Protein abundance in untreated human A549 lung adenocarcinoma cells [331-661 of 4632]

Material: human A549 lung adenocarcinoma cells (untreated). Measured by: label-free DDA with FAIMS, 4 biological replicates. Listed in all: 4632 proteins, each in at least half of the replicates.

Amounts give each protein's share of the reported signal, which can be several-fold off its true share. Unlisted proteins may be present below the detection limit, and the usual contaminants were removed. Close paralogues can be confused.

rank	gene name	accession	description	abundance (%)
331	CLTB	P09497	Clathrin light chain B	0.054
332	CD44	P16070	CD44 antigen	0.054
333	TUBA4A	P68366	Tubulin alpha-4A chain	0.053
334	RPS14	P62263	Small ribosomal subunit protein uS11	0.053
335	MYBBP1A	Q9BQG0	Myb-binding protein 1A	0.053
336	AHSA1	O95433	Activator of 90 kDa heat shock protein ATPase homolog 1	0.053
337	IPO7	O95373	Importin-7	0.053
338	MAGOHB	Q96A72	Protein mago nashi homolog 2	0.052
339	RPN2	P04844	Dolichyl-diphosphooligosaccharide--protein glycosyltransferase subunit 2	0.052
340	CACYBP	Q9HB71	Calcyclin-binding protein	0.051
341	LASP1	Q14847	LIM and SH3 domain protein 1	0.051
342	EML4	Q9HC35	Echinoderm microtubule-associated protein-like 4	0.051
343	HADHB	P55084	Trifunctional enzyme subunit beta, mitochondrial	0.051
344	NAP1L1	P55209	Nucleosome assembly protein 1-like 1	0.051
345	PAICS	P22234	Bifunctional phosphoribosylaminoimidazole carboxylase/phosphoribosylaminoimidazole succinocarboxamide synthetase	0.05
346	ETFB	P38117	Electron transfer flavoprotein subunit beta	0.05
347	SHMT2	P34897	Serine hydroxymethyltransferase, mitochondrial	0.05
348	SUPT16H	Q9Y5B9	FACT complex subunit SPT16	0.05
349	DDX46	Q7L014	Probable ATP-dependent RNA helicase DDX46	0.05
350	PSMC2	P35998	26S proteasome regulatory subunit 7	0.049
351	PRMT1	Q99873	Protein arginine N-methyltransferase 1	0.049
352	HUWE1	Q7Z6Z7	E3 ubiquitin-protein ligase HUWE1	0.049
353	NONO	Q15233	Non-POU domain-containing octamer-binding protein	0.049
354	PCBP2	Q15366	Poly(rC)-binding protein 2	0.048
355	ILF2	Q12905	Interleukin enhancer-binding factor 2	0.048
356	PRDX4	Q13162	Peroxiredoxin-4	0.048
357	PSMA1	P25786	Proteasome subunit alpha type-1	0.048
358	IMPDH2	P12268	Inosine-5'-monophosphate dehydrogenase 2	0.048
359	NCAPD2	Q15021	Condensin complex subunit 1	0.048
360	FBL	P22087	rRNA 2'-O-methyltransferase fibrillarin	0.048
361	PSMD13	Q9UNM6	26S proteasome non-ATPase regulatory subunit 13	0.048
362	KARS1	Q15046	Lysine--tRNA ligase	0.048
363	RPS15A	P62244	Small ribosomal subunit protein uS8	0.047
364	DSP	P15924	Desmoplakin	0.047
365	CALU	O43852	Calumenin	0.047
366	KHSRP	Q92945	Far upstream element-binding protein 2	0.047
367	RPS6	P62753	Small ribosomal subunit protein eS6	0.047
368	EIF3E	P60228	Eukaryotic translation initiation factor 3 subunit E	0.047
369	COPB1	P53618	Coatomer subunit beta	0.047
370	LMNB1	P20700	Lamin-B1	0.047
371	TPM3	P06753	Tropomyosin alpha-3 chain	0.047
372	IPO5	O00410	Importin-5	0.047
373	MCM3	P25205	DNA replication licensing factor MCM3	0.047
374	GART	P22102	Trifunctional purine biosynthetic protein adenosine-3	0.046
375	DNAJA1	P31689	DnaJ homolog subfamily A member 1	0.046
376	H2AX	P16104	Histone H2AX	0.046
377	PRPF6	O94906	Pre-mRNA-processing factor 6	0.046
378	RPL10	P27635	Large ribosomal subunit protein uL16	0.045
379	PNP	P00491	Purine nucleoside phosphorylase	0.045
380	RPL30	P62888	Large ribosomal subunit protein eL30	0.045
381	CSTB	P04080	Cystatin-B	0.045
382	ETFA	P13804	Electron transfer flavoprotein subunit alpha, mitochondrial	0.045
383	PSMD5	Q16401	26S proteasome non-ATPase regulatory subunit 5	0.045
384	DBI	P07108	Acyl-CoA-binding protein	0.045
385	MCM6	Q14566	DNA replication licensing factor MCM6	0.045
386	CAPZB	P47756	F-actin-capping protein subunit beta	0.045
387	GCLC	P48506	Glutamate--cysteine ligase catalytic subunit	0.045
388	USP5	P45974	Ubiquitin carboxyl-terminal hydrolase 5	0.044
389	AGR2	O95994	Anterior gradient protein 2 homolog	0.044
390	PFAS	O15067	Phosphoribosylformylglycinamidine synthase	0.044
391	FUBP1	Q96AE4	Far upstream element-binding protein 1	0.044
392	SRSF1	Q07955	Serine/arginine-rich splicing factor 1	0.044
393	TNPO1	Q92973	Transportin-1	0.044
394	HMGCS1	Q01581	Hydroxymethylglutaryl-CoA synthase, cytoplasmic	0.044
395	HMGB1	P09429	High mobility group protein B1	0.043
396	RUVBL1	Q9Y265	RuvB-like 1	0.043
397	SLC25A3	Q00325	Solute carrier family 25 member 3	0.043
398	PRMT5	O14744	Protein arginine N-methyltransferase 5	0.043
399	EIF2S1	P05198	Eukaryotic translation initiation factor 2 subunit 1	0.043
400	TOP1	P11387	DNA topoisomerase 1	0.043
401	HDLBP	Q00341	Vigilin	0.043
402	MAT2A	P31153	S-adenosylmethionine synthase isoform type-2	0.043
403	NUMA1	Q14980	Nuclear mitotic apparatus protein 1	0.043
404	PTGES3	Q15185	Prostaglandin E synthase 3	0.042
405	GLS	O94925	Glutaminase kidney isoform, mitochondrial	0.042
406	LMNB2	Q03252	Lamin-B2	0.042
407	PSMD3	O43242	26S proteasome non-ATPase regulatory subunit 3	0.042
408	SMC1A	Q14683	Structural maintenance of chromosomes protein 1A	0.042
409	DDOST	P39656	Dolichyl-diphosphooligosaccharide--protein glycosyltransferase 48 kDa subunit	0.042
410	TRAP1	Q12931	Heat shock protein 75 kDa, mitochondrial	0.041
411	RRBP1	Q9P2E9	Ribosome-binding protein 1	0.041
412	FKBP3	Q00688	Peptidyl-prolyl cis-trans isomerase FKBP3	0.041
413	ASPH	Q12797	Aspartyl/asparaginyl beta-hydroxylase	0.041
414	HDGF	P51858	Hepatoma-derived growth factor	0.041
415	GSTO1	P78417	Glutathione S-transferase omega-1	0.041
416	PTGR1	Q14914	Prostaglandin reductase 1	0.041
417	CORO1C	Q9ULV4	Coronin-1C	0.041
418	CAPN1	P07384	Calpain-1 catalytic subunit	0.041
419	SERPINH1	P50454	Serpin H1	0.041
420	OLA1	Q9NTK5	Obg-like ATPase 1	0.041
421	RPL26	P61254	Large ribosomal subunit protein uL24	0.041
422	RAB7A	P51149	Ras-related protein Rab-7a	0.041
423	HNRNPAB	Q99729	Heterogeneous nuclear ribonucleoprotein A/B	0.04
424	MKI67	P46013	Proliferation marker protein Ki-67	0.04
425	SLC25A5	P05141	ADP/ATP translocase 2	0.04
426	EIF2S3	P41091	Eukaryotic translation initiation factor 2 subunit 3	0.04
427	RPL34	P49207	Large ribosomal subunit protein eL34	0.04
428	EIF4G2	P78344	Eukaryotic translation initiation factor 4 gamma 2	0.04
429	RPLP2	P05387	Large ribosomal subunit protein P2	0.04
430	FABP5	Q01469	Fatty acid-binding protein 5	0.04
431	BASP1	P80723	Brain acid soluble protein 1	0.04
432	TJP1	Q07157	Tight junction protein 1	0.04
433	PARP1	P09874	Poly [ADP-ribose] polymerase 1	0.04
434	PRPF19	Q9UMS4	Pre-mRNA-processing factor 19	0.04
435	PSME1	Q06323	Proteasome activator complex subunit 1	0.04
436	LARS1	Q9P2J5	Leucine--tRNA ligase, cytoplasmic	0.04
437	RPL19	P84098	Large ribosomal subunit protein eL19	0.04
438	SEPTIN9	Q9UHD8	Septin-9	0.04
439	COPG1	Q9Y678	Coatomer subunit gamma-1	0.04
440	ARPC2	O15144	Actin-related protein 2/3 complex subunit 2	0.04
441	EIF4G1	Q04637	Eukaryotic translation initiation factor 4 gamma 1	0.04
442	FARSB	Q9NSD9	Phenylalanine--tRNA ligase beta subunit	0.039
443	RPL36	Q9Y3U8	Large ribosomal subunit protein eL36	0.039
444	RTCB	Q9Y3I0	RNA-splicing ligase RtcB homolog	0.039
445	HINT1	P49773	Adenosine 5'-monophosphoramidase HINT1	0.039
446	CKAP4	Q07065	Cytoskeleton-associated protein 4	0.039
447	MAP4	P27816	Microtubule-associated protein 4	0.039
448	GMPS	P49915	GMP synthase [glutamine-hydrolyzing]	0.039
449	ARPC4	P59998	Actin-related protein 2/3 complex subunit 4	0.039
450	RUVBL2	Q9Y230	RuvB-like 2	0.039
451	NACA	E9PAV3	Nascent polypeptide-associated complex subunit alpha, muscle-specific form	0.039
452	UBA2	Q9UBT2	SUMO-activating enzyme subunit 2	0.039
453	PSMC1	P62191	26S proteasome regulatory subunit 4	0.038
454	EEF1A2	Q05639	Elongation factor 1-alpha 2	0.038
455	MCM4	P33991	DNA replication licensing factor MCM4	0.038
456	PDHB	P11177	Pyruvate dehydrogenase E1 component subunit beta, mitochondrial	0.038
457	KTN1	Q86UP2	Kinectin	0.038
458	HNRNPH1	P31943	Heterogeneous nuclear ribonucleoprotein H	0.038
459	HNRNPUL1	Q9BUJ2	Heterogeneous nuclear ribonucleoprotein U-like protein 1	0.038
460	APEX1	P27695	DNA repair nuclease/redox regulator APEX1	0.038
461	TBCB	Q99426	Tubulin-folding cofactor B	0.038
462	RTF1	Q92541	RNA polymerase-associated protein RTF1 homolog	0.038
463	FKBP1A	P62942	Peptidyl-prolyl cis-trans isomerase FKBP1A	0.038
464	POR	P16435	NADPH--cytochrome P450 reductase	0.037
465	SNRPD1	P62314	Small nuclear ribonucleoprotein Sm D1	0.037
466	KIF5B	P33176	Kinesin-1 heavy chain	0.037
467	TPR	P12270	Nucleoprotein TPR	0.037
468	QARS1	P47897	Glutamine--tRNA ligase	0.037
469	CAV1	Q03135	Caveolin-1	0.037
470	DTYMK	P23919	Thymidylate kinase	0.037
471	PON2	Q15165	Serum paraoxonase/arylesterase 2	0.037
472	SUB1	P53999	Activated RNA polymerase II transcriptional coactivator p15	0.037
473	PSMA2	P25787	Proteasome subunit alpha type-2	0.037
474	PSMC4	P43686	26S proteasome regulatory subunit 6B	0.037
475	ARF1	P84077	ADP-ribosylation factor 1	0.037
476	SERPINB6	P35237	Serpin B6	0.037
477	ITGB5	P18084	Integrin beta-5	0.037
478	PSMA5	P28066	Proteasome subunit alpha type-5	0.037
479	NSFL1C	Q9UNZ2	NSFL1 cofactor p47	0.037
480	MCM5	P33992	DNA replication licensing factor MCM5	0.037
481	ARHGDIA	P52565	Rho GDP-dissociation inhibitor 1	0.037
482	DDX27	Q96GQ7	Probable ATP-dependent RNA helicase DDX27	0.036
483	RPL18A	Q02543	Large ribosomal subunit protein eL20	0.036
484	PSMC5	P62195	26S proteasome regulatory subunit 8	0.036
485	RANGAP1	P46060	Ran GTPase-activating protein 1	0.036
486	NUDC	Q9Y266	Nuclear migration protein nudC	0.036
487	PSMA3	P25788	Proteasome subunit alpha type-3	0.036
488	EIF2S2	P20042	Eukaryotic translation initiation factor 2 subunit 2	0.036
489	ETF1	P62495	Eukaryotic peptide chain release factor subunit 1	0.036
490	ARPC1B	O15143	Actin-related protein 2/3 complex subunit 1B	0.036
491	NOP56	O00567	Nucleolar protein 56	0.036
492	ACADVL	P49748	Very long-chain specific acyl-CoA dehydrogenase, mitochondrial	0.035
493	HYOU1	Q9Y4L1	Hypoxia up-regulated protein 1	0.035
494	MACROH2A1	O75367	Core histone macro-H2A.1	0.035
495	HNRNPF	P52597	Heterogeneous nuclear ribonucleoprotein F	0.035
496	TOP2A	P11388	DNA topoisomerase 2-alpha	0.035
497	RPL21	P46778	Large ribosomal subunit protein eL21	0.035
498	RPL35	P42766	Large ribosomal subunit protein uL29	0.035
499	PSMD1	Q99460	26S proteasome non-ATPase regulatory subunit 1	0.035
500	TUBB4B	P68371	Tubulin beta-4B chain	0.035
501	MYL12B	O14950	Myosin regulatory light chain 12B	0.034
502	SUCLG2	Q96I99	Succinate--CoA ligase [GDP-forming] subunit beta, mitochondrial	0.034
503	ZW10	O43264	Centromere/kinetochore protein zw10 homolog	0.034
504	CAPZA2	P47755	F-actin-capping protein subunit alpha-2	0.034
505	IDE	P14735	Insulin-degrading enzyme	0.034
506	IPO4	Q8TEX9	Importin-4	0.034
507	PSME2	Q9UL46	Proteasome activator complex subunit 2	0.034
508	AP2B1	P63010	AP-2 complex subunit beta	0.034
509	U2AF2	P26368	Splicing factor U2AF 65 kDa subunit	0.034
510	ASNS	P08243	Asparagine synthetase [glutamine-hydrolyzing]	0.034
511	STAT1	P42224	Signal transducer and activator of transcription 1-alpha/beta	0.034
512	NARS1	O43776	Asparagine--tRNA ligase, cytoplasmic	0.033
513	BTF3	P20290	Transcription factor BTF3	0.033
514	RSL1D1	O76021	Ribosomal L1 domain-containing protein 1	0.033
515	RBM14	Q96PK6	RNA-binding protein 14	0.033
516	LGALS3	P17931	Galectin-3	0.033
517	ANXA11	P50995	Annexin A11	0.033
518	RTN4	Q9NQC3	Reticulon-4	0.033
519	SAE1	Q9UBE0	SUMO-activating enzyme subunit 1	0.033
520	CNDP2	Q96KP4	Cytosolic non-specific dipeptidase	0.033
521	ERH	P84090	Enhancer of rudimentary homolog	0.033
522	COPB2	P35606	Coatomer subunit beta'	0.032
523	UBE2N	P61088	Ubiquitin-conjugating enzyme E2 N	0.032
524	PAFAH1B3	Q15102	Platelet-activating factor acetylhydrolase IB subunit alpha1	0.032
525	CRIP1	P50238	Cysteine-rich protein 1	0.032
526	SFN	P31947	14-3-3 protein sigma	0.032
527	EIF6	P56537	Eukaryotic translation initiation factor 6	0.032
528	ALDH18A1	P54886	Delta-1-pyrroline-5-carboxylate synthase	0.032
529	TPT1	P13693	Translationally-controlled tumor protein	0.032
530	MMAB	Q96EY8	Corrinoid adenosyltransferase MMAB	0.032
531	MYH10	P35580	Myosin-10	0.032
532	RNF213	Q63HN8	E3 ubiquitin-protein ligase RNF213	0.032
533	TMED10	P49755	Transmembrane emp24 domain-containing protein 10	0.032
534	HNRNPUL2	Q1KMD3	Heterogeneous nuclear ribonucleoprotein U-like protein 2	0.032
535	ANP32A	P39687	Acidic leucine-rich nuclear phosphoprotein 32 family member A	0.032
536	IARS2	Q9NSE4	Isoleucine--tRNA ligase, mitochondrial	0.031
537	EIF3I	Q13347	Eukaryotic translation initiation factor 3 subunit I	0.031
538	PHGDH	O43175	D-3-phosphoglycerate dehydrogenase	0.031
539	FAU	P62861	Ubiquitin-like FUBI-ribosomal protein eS30 fusion protein	0.031
540	UQCRC1	P31930	Cytochrome b-c1 complex subunit 1, mitochondrial	0.031
541	RPL13A	P40429	Large ribosomal subunit protein uL13	0.031
542	RPL28	P46779	Large ribosomal subunit protein eL28	0.031
543	PSMD12	O00232	26S proteasome non-ATPase regulatory subunit 12	0.031
544	HSD17B10	Q99714	3-hydroxyacyl-CoA dehydrogenase type-2	0.031
545	SERBP1	Q8NC51	SERPINE1 mRNA-binding protein 1	0.031
546	CSNK2A2	P19784	Casein kinase II subunit alpha'	0.031
547	EGFR	P00533	Epidermal growth factor receptor	0.031
548	HPRT1	P00492	Hypoxanthine-guanine phosphoribosyltransferase	0.031
549	PPM1G	O15355	Protein phosphatase 1G	0.031
550	CSRP1	P21291	Cysteine and glycine-rich protein 1	0.031
551	SQSTM1	Q13501	Sequestosome-1	0.031
552	CAPRIN1	Q14444	Caprin-1	0.031
553	GLRX3	O76003	Glutaredoxin-3	0.031
554	ACACA	Q13085	Acetyl-CoA carboxylase 1	0.031
555	CAST	P20810	Calpastatin	0.031
556	DIAPH1	O60610	Protein diaphanous homolog 1	0.03
557	HP1BP3	Q5SSJ5	Heterochromatin protein 1-binding protein 3	0.03
558	CRYZ	Q08257	Quinone oxidoreductase	0.03
559	GRHPR	Q9UBQ7	Glyoxylate reductase/hydroxypyruvate reductase	0.03
560	SRRM2	Q9UQ35	Serine/arginine repetitive matrix protein 2	0.03
561	XRN2	Q9H0D6	5'-3' exoribonuclease 2	0.03
562	SSRP1	Q08945	FACT complex subunit SSRP1	0.03
563	CTTN	Q14247	Src substrate cortactin	0.03
564	API5	Q9BZZ5	Apoptosis inhibitor 5	0.03
565	ANP32B	Q92688	Acidic leucine-rich nuclear phosphoprotein 32 family member B	0.029
566	PSMC6	P62333	26S proteasome regulatory subunit 10B	0.029
567	NUTF2	P61970	Nuclear transport factor 2	0.029
568	IGF2BP3	O00425	Insulin-like growth factor 2 mRNA-binding protein 3	0.029
569	MGST1	P10620	Microsomal glutathione S-transferase 1	0.029
570	ERP29	P30040	Endoplasmic reticulum resident protein 29	0.029
571	GALK1	P51570	Galactokinase	0.029
572	COX4I1	P13073	Cytochrome c oxidase subunit 4 isoform 1, mitochondrial	0.029
573	RAB10	P61026	Ras-related protein Rab-10	0.029
574	ALCAM	Q13740	CD166 antigen	0.029
575	ECH1	Q13011	Delta(3,5)-Delta(2,4)-dienoyl-CoA isomerase, mitochondrial	0.029
576	EXOC7	Q9UPT5	Exocyst complex component 7	0.029
577	DDX39B	Q13838	Spliceosome RNA helicase DDX39B	0.029
578	YARS1	P54577	Tyrosine--tRNA ligase, cytoplasmic	0.029
579	NOP2	P46087	28S rRNA (cytosine(4447)-C(5))-methyltransferase	0.029
580	RPL31	P62899	Large ribosomal subunit protein eL31	0.029
581	AP1G1	O43747	AP-1 complex subunit gamma-1	0.029
582	SF3B2	Q13435	Splicing factor 3B subunit 2	0.029
583	RANBP1	P43487	Ran-specific GTPase-activating protein	0.029
584	GTPBP4	Q9BZE4	GTP-binding protein 4	0.029
585	RBBP7	Q16576	Histone-binding protein RBBP7	0.029
586	ATP1A1	P05023	Sodium/potassium-transporting ATPase subunit alpha-1	0.029
587	VDAC3	Q9Y277	Non-selective voltage-gated ion channel VDAC3	0.029
588	ALDH2	P05091	Aldehyde dehydrogenase, mitochondrial	0.028
589	ITGA3	P26006	Integrin alpha-3	0.028
590	TPM1	P09493	Tropomyosin alpha-1 chain	0.028
591	PSMD7	P51665	26S proteasome non-ATPase regulatory subunit 7	0.028
592	SEPTIN7	Q16181	Septin-7	0.028
593	CYB5B	O43169	Cytochrome b5 type B	0.028
594	APRT	P07741	Adenine phosphoribosyltransferase	0.028
595	ATP5PO	P48047	ATP synthase peripheral stalk subunit OSCP, mitochondrial	0.028
596	IGF2BP2	Q9Y6M1	Insulin-like growth factor 2 mRNA-binding protein 2	0.028
597	EIF3F	O00303	Eukaryotic translation initiation factor 3 subunit F	0.028
598	TOP2B	Q02880	DNA topoisomerase 2-beta	0.028
599	EIF3D	O15371	Eukaryotic translation initiation factor 3 subunit D	0.028
600	GOT1	P17174	Aspartate aminotransferase, cytoplasmic	0.028
601	SMS	P52788	Spermine synthase	0.028
602	DDX18	Q9NVP1	ATP-dependent RNA helicase DDX18	0.028
603	BCAP31	P51572	B-cell receptor-associated protein 31	0.027
604	ME1	P48163	NADP-dependent malic enzyme	0.027
605	NCKAP1	Q9Y2A7	Nck-associated protein 1	0.027
606	STRAP	Q9Y3F4	Serine-threonine kinase receptor-associated protein	0.027
607	VARS1	P26640	Valine--tRNA ligase	0.027
608	TFG	Q92734	Protein TFG	0.027
609	ECHS1	P30084	Enoyl-CoA hydratase, mitochondrial	0.027
610	ALDH7A1	P49419	Alpha-aminoadipic semialdehyde dehydrogenase	0.027
611	HSD17B4	P51659	Peroxisomal multifunctional enzyme type 2	0.027
612	DNM1L	O00429	Dynamin-1-like protein	0.027
613	SPR	P35270	Sepiapterin reductase	0.027
614	ABCC1	P33527	Multidrug resistance-associated protein 1	0.027
615	GTF2I	P78347	General transcription factor II-I	0.027
616	EHD1	Q9H4M9	EH domain-containing protein 1	0.027
617	ITGA2	P17301	Integrin alpha-2	0.027
618	RNPEP	Q9H4A4	Aminopeptidase B	0.027
619	AIFM1	O95831	Apoptosis-inducing factor 1, mitochondrial	0.027
620	CDC42	P60953	Cell division control protein 42 homolog	0.027
621	CSDE1	O75534	Cold shock domain-containing protein E1	0.027
622	CTPS1	P17812	CTP synthase 1	0.027
623	RPL38	P63173	Large ribosomal subunit protein eL38	0.027
624	CTNNA1	P35221	Catenin alpha-1	0.027
625	AKR1C1	Q04828	Aldo-keto reductase family 1 member C1	0.026
626	ELAVL1	Q15717	ELAV-like protein 1	0.026
627	SMC4	Q9NTJ3	Structural maintenance of chromosomes protein 4	0.026
628	RAB18	Q9NP72	Ras-related protein Rab-18	0.026
629	ARCN1	P48444	Coatomer subunit delta	0.026
630	MISP	Q8IVT2	Mitotic interactor and substrate of PLK1	0.026
631	NDC80	O14777	Kinetochore protein NDC80 homolog	0.026
632	ALYREF	Q86V81	THO complex subunit 4	0.026
633	SRSF3	P84103	Serine/arginine-rich splicing factor 3	0.026
634	NUCB1	Q02818	Nucleobindin-1	0.026
635	NASP	P49321	Nuclear autoantigenic sperm protein	0.026
636	SQOR	Q9Y6N5	Sulfide:quinone oxidoreductase, mitochondrial	0.026
637	YBX1	P67809	Y-box-binding protein 1	0.026
638	BZW1	Q7L1Q6	eIF5-mimic protein 2	0.026
639	SNRPB	P14678	Small nuclear ribonucleoprotein-associated proteins B and B'	0.026
640	CKAP5	Q14008	Cytoskeleton-associated protein 5	0.026
641	PSMD6	Q15008	26S proteasome non-ATPase regulatory subunit 6	0.026
642	NAA15	Q9BXJ9	N-alpha-acetyltransferase 15, NatA auxiliary subunit	0.026
643	ABCE1	P61221	ATP-binding cassette sub-family E member 1	0.026
644	TBCE	Q15813	Tubulin-specific chaperone E	0.026
645	LACTB2	Q53H82	Endoribonuclease LACTB2	0.026
646	OTUB1	Q96FW1	Ubiquitin thioesterase OTUB1	0.025
647	TMOD3	Q9NYL9	Tropomodulin-3	0.025
648	RANBP2	P49792	E3 SUMO-protein ligase RanBP2	0.025
649	RALY	Q9UKM9	RNA-binding protein Raly	0.025
650	MARS1	P56192	Methionine--tRNA ligase, cytoplasmic	0.025
651	ILKAP	Q9H0C8	Integrin-linked kinase-associated serine/threonine phosphatase 2C	0.025
652	GLRX	P35754	Glutaredoxin-1	0.025
653	TBCA	O75347	Tubulin-specific chaperone A	0.025
654	SF3A1	Q15459	Splicing factor 3A subunit 1	0.025
655	IDH3A	P50213	Isocitrate dehydrogenase [NAD] subunit alpha, mitochondrial	0.025
656	MTR	Q99707	Methionine synthase	0.025
657	CTNND1	O60716	Catenin delta-1	0.025
658	SNRPD3	P62318	Small nuclear ribonucleoprotein Sm D3	0.025
659	LMAN2	Q12907	Vesicular integral-membrane protein VIP36	0.025
660	ALDH3A2	P51648	Aldehyde dehydrogenase family 3 member A2	0.025
661	EIF4B	P23588	Eukaryotic translation initiation factor 4B	0.025